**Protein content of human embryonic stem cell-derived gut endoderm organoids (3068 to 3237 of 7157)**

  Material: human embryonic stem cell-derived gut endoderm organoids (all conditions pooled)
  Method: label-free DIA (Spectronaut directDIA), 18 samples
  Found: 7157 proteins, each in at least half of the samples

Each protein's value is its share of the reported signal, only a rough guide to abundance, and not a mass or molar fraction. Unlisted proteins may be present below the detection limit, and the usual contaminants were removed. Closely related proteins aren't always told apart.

| rank | gene | accession | protein name | abundance (ppm) | seen in |
| --- | --- | --- | --- | --- | --- |
| 3068 | PPT2 | Q9UMR5 | Lysosomal thioesterase PPT2 | 23 | 18/18 |
| 3069 | TBC1D13 | Q9NVG8 | TBC1 domain family member 13 | 23 | 18/18 |
| 3070 | GABARAPL1 | F5GX12 | Isoform of Q9H0R8, Gamma-aminobutyric acid receptor-associated protein-like 1 | 23 | 18/18 |
| 3071 | PTPN23 | Q9H3S7 | Tyrosine-protein phosphatase non-receptor type 23 | 23 | 18/18 |
| 3072 | ID1 | P41134 | DNA-binding protein inhibitor ID-1 | 23 | 18/18 |
| 3073 | POLR2L | P62875 | DNA-directed RNA polymerases I, II, and III subunit RPABC5 | 23 | 18/18 |
| 3074 | TMED7 | Q9Y3B3 | Transmembrane emp24 domain-containing protein 7 | 23 | 18/18 |
| 3075 | PSME4 | Q14997 | Proteasome activator complex subunit 4 | 23 | 18/18 |
| 3076 | FXN | Q16595 | Frataxin, mitochondrial | 23 | 18/18 |
| 3077 | HAUS8 | Q9BT25 | HAUS augmin-like complex subunit 8 | 23 | 18/18 |
| 3078 | PCDHB5 | Q9Y5E4 | Protocadherin beta-5 | 23 | 18/18 |
| 3079 | SCAF11 | Q99590 | Protein SCAF11 | 23 | 18/18 |
| 3080 | SRBD1 | Q8N5C6 | S1 RNA-binding domain-containing protein 1 | 23 | 18/18 |
| 3081 | ACTR10 | Q9NZ32 | Actin-related protein 10 | 23 | 18/18 |
| 3082 | UBL5 | Q9BZL1 | Ubiquitin-like protein 5 | 23 | 18/18 |
| 3083 | HMGCS2 | P54868 | Hydroxymethylglutaryl-CoA synthase, mitochondrial | 23 | 18/18 |
| 3084 | BRD1 | O95696 | Bromodomain-containing protein 1 | 23 | 18/18 |
| 3085 | USP22 | Q9UPT9 | Ubiquitin carboxyl-terminal hydrolase 22 | 23 | 18/18 |
| 3086 | COMMD3-BMI1 | R4GMX3 | COMMD3-BMI1 readthrough, RING-type domain-containing protein | 23 | 18/18 |
| 3087 | ENDOG | Q14249 | Endonuclease G, mitochondrial | 23 | 18/18 |
| 3088 | MED16 | Q9Y2X0 | Mediator of RNA polymerase II transcription subunit 16 | 23 | 18/18 |
| 3089 | VEZF1 | Q14119 | Vascular endothelial zinc finger 1 | 23 | 18/18 |
| 3090 | PHF10 | Q8WUB8 | PHD finger protein 10 | 23 | 18/18 |
| 3091 | UBL7 | Q96S82 | Ubiquitin-like protein 7 | 23 | 18/18 |
| 3092 | PRORP | O15091 | Mitochondrial ribonuclease P catalytic subunit | 23 | 18/18 |
| 3093 | FBXO30 | Q8TB52 | F-box only protein 30 | 23 | 18/18 |
| 3094 | UBE4B | O95155 | Ubiquitin conjugation factor E4 B | 23 | 18/18 |
| 3095 | FN3K | Q9H479 | Fructosamine-3-kinase | 23 | 18/18 |
| 3096 | CREG1 | O75629 | Protein CREG1 | 23 | 18/18 |
| 3097 | LGALS1 | P09382 | Galectin-1 | 23 | 18/18 |
| 3098 | P3H4 | Q92791 | Endoplasmic reticulum protein SC65 | 23 | 18/18 |
| 3099 | POLR3E | Q9NVU0 | DNA-directed RNA polymerase III subunit RPC5 | 23 | 18/18 |
| 3100 | PPM1B | O75688 | Protein phosphatase 1B | 23 | 18/18 |
| 3101 | ABLIM1 | O14639 | Actin-binding LIM protein 1 | 23 | 18/18 |
| 3102 | UBAC1 | Q9BSL1 | Ubiquitin-associated domain-containing protein 1 | 23 | 18/18 |
| 3103 | MRPS27 | Q92552 | Small ribosomal subunit protein mS27 | 23 | 18/18 |
| 3104 | RB1 | P06400 | Retinoblastoma-associated protein | 23 | 18/18 |
| 3105 | OSTF1 | Q92882 | Osteoclast-stimulating factor 1 | 23 | 18/18 |
| 3106 | NME7 | Q9Y5B8 | Nucleoside diphosphate kinase homolog 7 | 23 | 18/18 |
| 3107 | MMAB | Q96EY8 | Corrinoid adenosyltransferase MMAB | 23 | 18/18 |
| 3108 | UACA | Q9BZF9 | Uveal autoantigen with coiled-coil domains and ankyrin repeats | 23 | 18/18 |
| 3109 | BCL7C | Q8WUZ0 | B-cell CLL/lymphoma 7 protein family member C | 23 | 18/18 |
| 3110 | ENSG00000255639 | A0A3B3ISG8 | ENSG00000255639 readthrough, Ricin B-type lectin domain-containing protein | 23 | 18/18 |
| 3111 | CLPP | Q16740 | ATP-dependent Clp protease proteolytic subunit, mitochondrial | 23 | 18/18 |
| 3112 | COL26A1 | Q96A83 | Collagen alpha-1(XXVI) chain | 23 | 18/18 |
| 3113 | TP53BP2 | Q13625 | Apoptosis-stimulating of p53 protein 2 | 23 | 18/18 |
| 3114 | DCTN3 | O75935 | Dynactin subunit 3 | 23 | 18/18 |
| 3115 | HS1BP3 | Q53T59 | HCLS1-binding protein 3 | 23 | 18/18 |
| 3116 | SNRPF | P62306 | Small nuclear ribonucleoprotein F | 23 | 18/18 |
| 3117 | RRP36 | Q96EU6 | Ribosomal RNA processing protein 36 homolog | 23 | 18/18 |
| 3118 | APTX | Q7Z2E3 | Aprataxin | 23 | 18/18 |
| 3119 | AGTPBP1 | Q9UPW5 | Cytosolic carboxypeptidase 1 | 23 | 18/18 |
| 3120 | UBE2C | O00762 | Ubiquitin-conjugating enzyme E2 C | 23 | 18/18 |
| 3121 | DCAF15 | Q66K64 | DDB1- and CUL4-associated factor 15 | 23 | 18/18 |
| 3122 | GDE1 | Q9NZC3 | Glycerophosphodiester phosphodiesterase 1 | 23 | 18/18 |
| 3123 | RBM19 | Q9Y4C8 | Probable RNA-binding protein 19 | 23 | 18/18 |
| 3124 | NOL12 | Q9UGY1 | Nucleolar protein 12 | 23 | 18/18 |
| 3125 | ZCCHC3 | Q9NUD5 | Zinc finger CCHC domain-containing protein 3 | 23 | 18/18 |
| 3126 | CHKA | P35790 | Choline kinase alpha | 23 | 18/18 |
| 3127 | PASK | Q96RG2 | PAS domain-containing serine/threonine-protein kinase | 23 | 18/18 |
| 3128 | BOLA1 | Q9Y3E2 | BolA-like protein 1 | 23 | 18/18 |
| 3129 | CLPTM1 | O96005 | Putative lipid scramblase CLPTM1 | 23 | 18/18 |
| 3130 | RBM47 | A0AV96 | RNA-binding protein 47 | 23 | 18/18 |
| 3131 | TSPYL1 | Q9H0U9 | Testis-specific Y-encoded-like protein 1 | 22 | 18/18 |
| 3132 | MTF2 | Q9Y483 | Metal-response element-binding transcription factor 2 | 22 | 18/18 |
| 3133 | RAB5A | P20339 | Ras-related protein Rab-5A | 22 | 18/18 |
| 3134 | CDC42BPA | Q5VT25 | Serine/threonine-protein kinase MRCK alpha | 22 | 18/18 |
| 3135 | CSTF3 | Q12996 | Cleavage stimulation factor subunit 3 | 22 | 18/18 |
| 3136 | PARVA | Q9NVD7 | Alpha-parvin | 22 | 18/18 |
| 3137 | XPC | Q01831 | DNA repair protein complementing XP-C cells | 22 | 18/18 |
| 3138 | BAG3 | O95817 | BAG family molecular chaperone regulator 3 | 22 | 18/18 |
| 3139 | TMEM9 | Q9P0T7 | Proton-transporting V-type ATPase complex assembly regulator TMEM9 | 22 | 18/18 |
| 3140 | GID8 | Q9NWU2 | Glucose-induced degradation protein 8 homolog | 22 | 18/18 |
| 3141 | GAMT | Q14353 | Guanidinoacetate N-methyltransferase | 22 | 18/18 |
| 3142 | MORC2 | Q9Y6X9 | ATPase MORC2 | 22 | 18/18 |
| 3143 | DAP3 | P51398 | Small ribosomal subunit protein mS29 | 22 | 18/18 |
| 3144 | RAB4A | P20338 | Ras-related protein Rab-4A | 22 | 18/18 |
| 3145 | NOP9 | Q86U38 | Nucleolar protein 9 | 22 | 18/18 |
| 3146 | KMT2B | Q9UMN6 | Histone-lysine N-methyltransferase 2B | 22 | 18/18 |
| 3147 | DUSP3 | P51452 | Dual specificity protein phosphatase 3 | 22 | 18/18 |
| 3148 | MRPS24 | Q96EL2 | Small ribosomal subunit protein uS3m | 22 | 18/18 |
| 3149 | ATG16L1 | Q676U5 | Autophagy-related protein 16-1 | 22 | 18/18 |
| 3150 | INTS4 | Q96HW7 | Integrator complex subunit 4 | 22 | 18/18 |
| 3151 | MPHOSPH6 | Q99547 | M-phase phosphoprotein 6 | 22 | 18/18 |
| 3152 | SCPEP1 | Q9HB40 | Retinoid-inducible serine carboxypeptidase | 22 | 18/18 |
| 3153 | PRKAR1B | P31321 | cAMP-dependent protein kinase type I-beta regulatory subunit | 22 | 18/18 |
| 3154 | REXO4 | Q9GZR2 | RNA exonuclease 4 | 22 | 18/18 |
| 3155 | RTF2 | Q9BY42 | Replication termination factor 2 | 22 | 18/18 |
| 3156 | STARD3NL | O95772 | STARD3 N-terminal-like protein | 22 | 18/18 |
| 3157 | REEP4 | Q9H6H4 | Receptor expression-enhancing protein 4 | 22 | 18/18 |
| 3158 | THOC1 | Q96FV9 | THO complex subunit 1 | 22 | 18/18 |
| 3159 | ITGA7 | Q13683 | Integrin alpha-7 | 22 | 18/18 |
| 3160 | TBCE | Q15813 | Tubulin-specific chaperone E | 22 | 18/18 |
| 3161 | PKN1 | Q16512 | Serine/threonine-protein kinase N1 | 22 | 18/18 |
| 3162 | CRELD1 | Q96HD1 | Protein disulfide isomerase CRELD1 | 22 | 18/18 |
| 3163 | PPM1H | Q9ULR3 | Protein phosphatase 1H | 22 | 18/18 |
| 3164 | SRGAP2 | O75044 | SLIT-ROBO Rho GTPase-activating protein 2 | 22 | 18/18 |
| 3165 | H1-1 | Q02539 | Histone H1.1 | 22 | 18/18 |
| 3166 | CENPE | Q02224 | Centromere-associated protein E | 22 | 18/18 |
| 3167 | MRPL2 | Q5T653 | Large ribosomal subunit protein uL2m | 22 | 18/18 |
| 3168 | HPRT1 | P00492 | Hypoxanthine-guanine phosphoribosyltransferase | 22 | 18/18 |
| 3169 | KIF1A | Q12756 | Kinesin-like protein KIF1A | 22 | 18/18 |
| 3170 | KIFBP | Q96EK5 | KIF-binding protein | 22 | 18/18 |
| 3171 | ARMC8 | Q8IUR7 | Armadillo repeat-containing protein 8 | 22 | 18/18 |
| 3172 | CCZ1B/CCZ1 | P86790 | Vacuolar fusion protein CCZ1 homolog B | 22 | 18/18 |
| 3173 | IGSF3 | O75054 | Immunoglobulin superfamily member 3 | 22 | 18/18 |
| 3174 | UBE2E3 | Q969T4 | Ubiquitin-conjugating enzyme E2 E3 | 22 | 18/18 |
| 3175 | TRAPPC4 | Q9Y296 | Trafficking protein particle complex subunit 4 | 22 | 18/18 |
| 3176 | ATAD1 | Q8NBU5 | Outer mitochondrial transmembrane helix translocase | 22 | 18/18 |
| 3177 | SMYD3 | Q9H7B4 | Histone-lysine N-methyltransferase SMYD3 | 22 | 18/18 |
| 3178 | NTAQ1 | Q96HA8 | Protein N-terminal glutamine amidohydrolase | 22 | 17/18 |
| 3179 | RAD23A | P54725 | UV excision repair protein RAD23 homolog A | 22 | 18/18 |
| 3180 | AARS2 | Q5JTZ9 | Alanine--tRNA ligase, mitochondrial | 22 | 18/18 |
| 3181 | CYP20A1 | Q6UW02 | Cytochrome P450 20A1 | 22 | 18/18 |
| 3182 | RABL3 | Q5HYI8 | Rab-like protein 3 | 22 | 18/18 |
| 3183 | ESF1 | Q9H501 | ESF1 homolog | 22 | 18/18 |
| 3184 | LYPLAL1 | Q5VWZ2 | Lysophospholipase-like protein 1 | 22 | 18/18 |
| 3185 | CMC2 | Q9NRP2 | COX assembly mitochondrial protein 2 homolog | 22 | 18/18 |
| 3186 | PPHLN1 | Q8NEY8 | Periphilin-1 | 22 | 18/18 |
| 3187 | GET4 | Q7L5D6 | Golgi to ER traffic protein 4 homolog | 22 | 18/18 |
| 3188 | PANK4 | Q9NVE7 | 4'-phosphopantetheine phosphatase | 22 | 18/18 |
| 3189 | SLFN5 | Q08AF3 | Schlafen family member 5 | 22 | 18/18 |
| 3190 | DDX41 | Q9UJV9 | Probable ATP-dependent RNA helicase DDX41 | 22 | 18/18 |
| 3191 | CFAP36 | Q96G28 | Cilia- and flagella-associated protein 36 | 22 | 18/18 |
| 3192 | ZNF428 | Q96B54 | Zinc finger protein 428 | 22 | 18/18 |
| 3193 | LIMS1 | P48059 | LIM and senescent cell antigen-like-containing domain protein 1 | 22 | 18/18 |
| 3194 | GEMIN2 | O14893 | Gem-associated protein 2 | 22 | 18/18 |
| 3195 | SYNE1 | Q8NF91 | Nesprin-1 | 22 | 18/18 |
| 3196 | ZBTB8OS | Q8IWT0 | Protein archease | 22 | 18/18 |
| 3197 | PDCL | Q13371 | Phosducin-like protein | 22 | 18/18 |
| 3198 | TCF12 | Q99081 | Transcription factor 12 | 22 | 18/18 |
| 3199 | CYB5B | O43169 | Cytochrome b5 type B | 22 | 18/18 |
| 3200 | SNX27 | Q96L92 | Sorting nexin-27 | 22 | 18/18 |
| 3201 | NOP10 | Q9NPE3 | H/ACA ribonucleoprotein complex subunit 3 | 22 | 18/18 |
| 3202 | NOL11 | Q9H8H0 | Nucleolar protein 11 | 22 | 18/18 |
| 3203 | ITCH | Q96J02 | E3 ubiquitin-protein ligase Itchy homolog | 22 | 18/18 |
| 3204 | ATP11C | A0A067XG54 | Isoform of Q8NB49, Phospholipid-transporting ATPase | 22 | 18/18 |
| 3205 | NOB1 | Q9ULX3 | RNA-binding protein NOB1 | 22 | 18/18 |
| 3206 | CHID1 | Q9BWS9 | Chitinase domain-containing protein 1 | 22 | 18/18 |
| 3207 | SLC27A4 | Q6P1M0 | Long-chain fatty acid transport protein 4 | 22 | 18/18 |
| 3208 | UHRF2 | Q96PU4 | E3 ubiquitin-protein ligase UHRF2 | 22 | 18/18 |
| 3209 | TRAPPC1 | Q9Y5R8 | Trafficking protein particle complex subunit 1 | 21 | 18/18 |
| 3210 | POLR2G | P62487 | DNA-directed RNA polymerase II subunit RPB7 | 21 | 18/18 |
| 3211 | PEA15 | Q15121 | Astrocytic phosphoprotein PEA-15 | 21 | 18/18 |
| 3212 | LRRFIP1 | Q32MZ4 | Leucine-rich repeat flightless-interacting protein 1 | 21 | 18/18 |
| 3213 | IMPA2 | O14732 | Inositol monophosphatase 2 | 21 | 18/18 |
| 3214 | HEATR3 | Q7Z4Q2 | HEAT repeat-containing protein 3 | 21 | 18/18 |
| 3215 | GABRR1 | P24046 | Gamma-aminobutyric acid receptor subunit rho-1 | 21 | 15/18 |
| 3216 | WASF2 | Q9Y6W5 | Actin-binding protein WASF2 | 21 | 18/18 |
| 3217 | COTL1 | Q14019 | Coactosin-like protein | 21 | 18/18 |
| 3218 | EPS15 | P42566 | Epidermal growth factor receptor substrate 15 | 21 | 18/18 |
| 3219 | BRD7 | Q9NPI1 | Bromodomain-containing protein 7 | 21 | 18/18 |
| 3220 | EXOSC1 | Q9Y3B2 | Exosome complex component CSL4 | 21 | 18/18 |
| 3221 | COPS5 | Q92905 | COP9 signalosome complex subunit 5 | 21 | 18/18 |
| 3222 | TRAFD1 | O14545 | TRAF-type zinc finger domain-containing protein 1 | 21 | 18/18 |
| 3223 | SCYL1 | Q96KG9 | N-terminal kinase-like protein | 21 | 18/18 |
| 3224 | DHCR24 | Q15392 | Delta(24)-sterol reductase | 21 | 18/18 |
| 3225 | MRPL38 | Q96DV4 | Large ribosomal subunit protein mL38 | 21 | 18/18 |
| 3226 | PRMT3 | O60678 | Protein arginine N-methyltransferase 3 | 21 | 18/18 |
| 3227 | DUSP23 | Q9BVJ7 | Dual specificity protein phosphatase 23 | 21 | 18/18 |
| 3228 | SYNE2 | Q8WXH0 | Nesprin-2 | 21 | 18/18 |
| 3229 | ADPGK | Q9BRR6 | ADP-dependent glucokinase | 21 | 18/18 |
| 3230 | RHOT1 | Q8IXI2 | Mitochondrial Rho GTPase 1 | 21 | 18/18 |
| 3231 | MYD88 | Q99836 | Myeloid differentiation primary response protein MyD88 | 21 | 18/18 |
| 3232 | GLYR1 | Q49A26 | Cytokine-like nuclear factor N-PAC | 21 | 18/18 |
| 3233 | ARID1B | A0A3F2YNW7 | Isoform of Q8NFD5, ARID domain-containing protein | 21 | 18/18 |
| 3234 | HEXIM2 | Q96MH2 | Protein HEXIM2 | 21 | 18/18 |
| 3235 | PLBD1 | Q6P4A8 | Phospholipase B-like 1 | 21 | 18/18 |
| 3236 | HCCS | P53701 | Holocytochrome c-type synthase | 21 | 18/18 |
| 3237 | ARVCF | O00192 | Splicing regulator ARVCF | 21 | 18/18 |